Title: TNFRSF6 (FAS-associated death domain protein), Sus scrofa [Q56VC2]

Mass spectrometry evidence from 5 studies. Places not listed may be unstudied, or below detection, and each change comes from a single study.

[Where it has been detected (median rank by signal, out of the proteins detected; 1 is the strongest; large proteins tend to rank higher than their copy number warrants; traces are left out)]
- stomach pylorus: #790 of 3000 (1 study)
- jejunum: #920 of 3500 (1 study)
- proximal colon: #1100 of 3500 (1 study)
- lung: #1600 of 6100 (1 study)
- pancreas: #1900 of 6000 (1 study)
- liver: #1300 of 1900 (1 study)
- anterior pituitary cells: #3000 of 6400 (1 study)